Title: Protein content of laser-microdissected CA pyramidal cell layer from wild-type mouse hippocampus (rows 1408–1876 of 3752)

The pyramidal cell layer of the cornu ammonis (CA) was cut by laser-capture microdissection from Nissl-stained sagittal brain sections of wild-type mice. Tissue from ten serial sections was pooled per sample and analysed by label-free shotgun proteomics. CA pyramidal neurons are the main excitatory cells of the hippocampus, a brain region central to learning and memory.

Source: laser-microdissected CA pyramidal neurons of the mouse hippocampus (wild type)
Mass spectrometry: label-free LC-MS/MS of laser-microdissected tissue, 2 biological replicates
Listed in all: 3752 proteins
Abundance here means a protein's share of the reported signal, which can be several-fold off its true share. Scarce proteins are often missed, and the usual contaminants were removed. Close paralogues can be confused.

Gene,Amount (ppm)
Ipo5,120
Sfxn1,120
Bub3,120
Gripap1,120
Cfl2,120
Stt3a,120
Itm2c,120
Hspa12b,120
Mapk3,120
Mlec,120
Acsbg1,120
Snu13,120
Gps1,120
Rab6a,120
Tomm22,120
Pcp4,120
Rbm25,120
Pgp,120
Ccdc6,120
Nedd8,120
Lsm2,120
Grpel1,120
Trim33,120
Clu,120
Maoa,120
Ythdf1,120
Vps52,120
Psmb7,120
Rbm39,120
Vps28,120
Cmas,120
Stx7,120
FAM120A,120
Pcca,120
Asah1,120
Rab5b,120
Psme1,120
Sri,120
Syt17,110
Dlgap1,110
Chd4,110
Opa3,110
Macroh2a2,110
Ppm1g,110
Hadh,110
Picalm,110
Gja1,110
Dhrs1,110
Slc17a6,110
Pcyox1,110
Cdc42bpb,110
Relch,110
Acot1,110
Pgrmc2,110
Hibadh,110
Nt5c,110
Tomm20,110
Exog,110
Lap3,110
Kif21a,110
Gmpr,110
Srcin1,110
Txndc17,110
Lman2,110
Ppp1r21,110
Nae1,110
Mtcl3,110
Atp6ap1,110
Pabpn1,110
Psmd14,110
Phf24,110
Hcn1,110
Uqcrh,110
Cacng8,110
Ppp2r5e,110
Fis1,110
Ttyh1,110
Cops6,110
Iars2,110
Clybl,110
Gdpd1,110
Cacna2d1,110
Lancl2,110
Prkar2b,110
Scn8a,110
Rhog,110
Acyp1,110
Pnn,110
Itpa,110
Acsl1,110
Carm1,110
Zmat2,110
Zfr,110
Atxn2l,110
Homer3,110
Sgip1,110
Micos13,110
Naxd,110
Cul4b,110
Gsk3b,110
Cyfip1,110
Clec16a,110
Cbx5,110
Mgst3,110
Eif2s3x,110
Tmpo,110
Coro2b,110
Pacsin2,110
Usp9x,110
Txnrd1,110
Hnrnpf,110
Armc6,110
Vgf,110
Arhgap39,100
Smu1,100
Chmp4b,100
Anks1b,100
Rwdd1,100
Cdc42,100
Pdap1,100
Dcps,100
Crtc1,100
Ylpm1,100
Celf1,100
Sacm1l,100
Tmem30a,100
Synpo,100
Pex5l,100
Cadm4,100
Por,100
Fundc2,100
Arglu1,100
Dnajc11,100
Stmn2,100
Usp7,100
Ppp2r5c,100
Ptpn11,100
Gas7,100
Snap29,100
Mapk10,100
Nedd4l,100
Metap2,100
Sf3a3,100
Gpx4,100
Tbcb,100
Ube2k,100
Tcea1,100
Cdc5l,100
Ppfia3,100
Lin7b,100
Ruvbl2,100
Akr7a2,100
Rnf40,100
Hibch,100
Sfr1,100
Gpc1,100
Ptpra,100
Pacs1,100
Snrpc,100
Sar1b,100
Synj2bp,100
Eftud2,100
Zpr1,100
Caskin1,100
Adam23,100
Septin9,100
Ubxn1,100
Me2,100
Chid1,99
Anxa11,99
Htt,99
Bpnt2,99
Slc7a14,99
Eif3m,99
Pgd,99
Mcfd2,99
Dclk2,99
Gspt1,99
Yif1b,99
Dlg3,98
Copg2,98
Cul2,98
Wdr47,98
Gabarapl2,98
Praf2,98
Cdh2,98
Ptk2,98
Trim9,98
Usp14,98
Sec61b,97
Hectd3,97
Vcan,97
Gcn1,97
Gabrb3,97
Sugp2,96
Gnas,96
Dgke,96
Dnaja4,96
Cask,96
Mtnd5,96
Sf3b4,96
Lrrc47,96
Prkar1b,96
Clint1,96
Kpna3,96
Mthfd1l,96
Srp68,95
Camsap2,95
Nckipsd,95
Cntnap1,95
Eif1ax/Eif1a,95
Cstb,95
Lnpk,95
Kcnj10,95
Sec14l2,95
Sec16a,95
Pip4k2a,95
Dnajc7,95
Grhpr,94
Rap1gap,94
Nrxn3,94
Snrpb2,94
Bzw1,94
Elmo2,93
Vat1,93
Adk,93
Wdr44,93
Sfxn5,93
Kctd16,93
Ap1g1,93
Eci1,93
Srp14,93
Lsm7,93
Lrrc1,92
Slc6a17,92
Ephx2,92
Cst3,92
Ppp1cb,92
Gtf2i,92
Vps4a,92
Itpr3,92
Acad9,92
Trim3,92
Ythdf3,91
Pmpca,91
Igf2r,91
B3gat3,91
Paics,91
Ensa,91
Pdxdc1,91
Plpp3,91
Reps1,90
Sec13,90
Ppp2r2d,90
Vps29,90
Fbxl16,90
Mfn2,90
Ppfia2,90
Phpt1,90
Coro1b,90
Coro7,89
Sdf2,89
Atp6v1g1,89
Itpka,89
Slc38a3,89
Fn3k,89
Apmap,89
Specc1,89
Nucb2,89
Bag6,89
Tcerg1,89
Reep2,89
Uggt1,89
Tmx3,88
Tgoln1/Tgoln2,88
Mtco1,88
Mff,88
Abce1,88
Rala,88
Agfg1,88
Gk,88
Myo18a,88
Sparcl1,88
Lsm6,88
Ndel1,88
Rasgrf1,88
Pals2,88
Stxbp5,88
Thumpd1,87
Tfrc,87
Drap1,87
Atg3,87
Cluh,87
Eri3,87
Arfgef3,87
Aldh3a2,87
Crocc,87
Pum1,86
Eif3j1/Eif3j2,86
Rdx,86
Sec23ip,86
Rad23a,86
Galnt17,86
Pdcd6ip,86
Fdps,86
Kif1a,86
Vcl,86
Clvs1,86
Scn2a,86
Ppp1r8,86
Bcap31,85
Atad3a,85
Pcbp3,85
Grin1,85
Huwe1,85
Rogdi,85
Copz1,85
Guk1,85
Lrrc57,85
Oat,85
Mark2,85
Mesd,85
Pfas,85
Adprh,85
Rgs14,84
Cul5,84
Srm,84
Myh14,84
Oga,84
Astn1,84
Znf326,84
Spag9,84
Scg3,84
Ppm1a,84
Afg3l2,84
Emc8,84
Prp4k,84
Eif4g2,84
Stub1,84
Kcna1,84
Sult4a1,84
Epn2,83
Cul1,83
Pitpnm2,83
Ptrh2,83
Tox4,83
Sf1,83
Psmd9,83
Pycr3,82
Smarca2,82
Tsr2,82
Ciapin1,82
Znf207,82
Ntrk3,82
Agap2,82
Strn4,82
Creb1/Atf1,82
Slc25a20,81
Fmr1,81
Mtfp1,81
Kpna1,81
Septin2,81
Cnr1,81
Mtarc2,81
Ap3m2,81
Emd,81
Kcnb1,80
Hpcal1,80
Gcsh,80
Cstf2,80
Uba5,80
Osbpl2,80
Cbr3,80
Wasf3,80
C2cd2l,80
Nup54,80
Inpp4a,80
Opalin,80
Atxn2,80
Emc1,79
Serpina1a,79
Maged1,79
Endod1,79
Adam22,79
Stim2,79
Rhot1,79
Isoc2a,79
Gng4,79
Nup93,79
Setd7,79
Lsm3,79
Arf4,79
Ddhd1,79
Ctsl,79
Mcts1,79
Haghl,79
Nop58,79
Slc27a4,79
Them4,79
Mpp2,78
Micu1,78
Dtna,78
Aip,78
Nrxn1,78
Grm5,78
Twf2,78
Twf1,78
Daam1,78
Slc25a18,77
Wfs1,77
Ndufa11,77
Grm3,77
Rbmx,77
Rprd1a,77
Snrpa1,77
Cd200,77
Top2b,77
Pak2,77
Glrx5,77
H1-5,77
Smarce1,77
Fn3krp,76
Atg7,76
Lamtor1,76
Sel1l,76
Impact,76
Cryz,76
Fkbp1b,76
Pdk2,76
Gid8,76
Mcrip1,76
Pdk3,76
Tnpo2,76
Itsn1,76
Mat2b,76
Numbl,75
Lamp1,75
Edc4,75
Ncoa5,75
Mapre1,75
Rmdn3,75
Dmac2l,75
Ecpas,75
Mia3,75
Pitpnm1,75
Tpp2,75
Tmem65,75
Ctsa,75
Rbfox3,75
Gsr,74
Emc2,74
Rabep1,74
Ppm1f,74
Rab8b,74
Mogs,74
Pgls,74
Tmem9b,74
Timm50,74
Srpk2,74
Fech,74
Rnps1,74
Hmg20a,74
Grin2b,74
Smarca5,74
Wdr26,73
Nlgn3,73
Pccb,73
Scamp3,73
Rpl37a,73